# Arabidopsis thaliana At5g16210 (AT5g16210/T21H19_130)

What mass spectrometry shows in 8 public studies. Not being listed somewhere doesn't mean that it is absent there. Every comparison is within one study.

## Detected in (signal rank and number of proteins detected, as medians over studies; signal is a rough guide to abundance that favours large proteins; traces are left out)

* whole plant  rank 3400 of 8500 (2 studies, 1900 to 4900)
* cell suspension culture  rank 2700 of 4800 (1 study)
* seed  rank 3700 of 7800 (1 study)
* root  rank 4500 of 7100 (2 studies, 4400 to 4500)

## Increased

* seeds of Arabidopsis thaliana accession Col-0 | imbibed (48 h) vs freshly harvested seeds, polysomal fraction | 2.8-fold (n=3)
* Arabidopsis thaliana plants | nitrogen starvation vs control with nitrogen, in atg7 knockout | 1.8-fold (n=4)
* Arabidopsis thaliana plants | nitrogen starvation vs control with nitrogen, in atg8 nine-gene mutant | 1.6-fold (n=4)

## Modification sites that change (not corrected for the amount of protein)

* T1125 and/or S1140 phosphorylation (AT5G16210): Arabidopsis thaliana suspension cell cultures | phosphate vs phosphate-starved | 4.3-fold lower (n=4)
* T1125 and/or S1140 phosphorylation (AT5G16210): Arabidopsis thaliana suspension cell cultures | phosphate vs phosphite | 4.4-fold lower (n=3)